# Ccdc28a, Coiled-coil domain containing 28A, Rattus norvegicus

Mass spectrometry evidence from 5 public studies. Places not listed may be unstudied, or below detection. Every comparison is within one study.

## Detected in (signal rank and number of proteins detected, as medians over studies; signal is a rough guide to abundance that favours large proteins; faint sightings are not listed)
  hippocampus [no. 4700 of 8500 (2 studies, 4300 to 5100)]
  cultured neuronal cells [no. 4200 of 6300 (1 study)]
  neurointermediate lobe of pituitary [no. 4800 of 7400 (2 studies, 4700 to 5000)]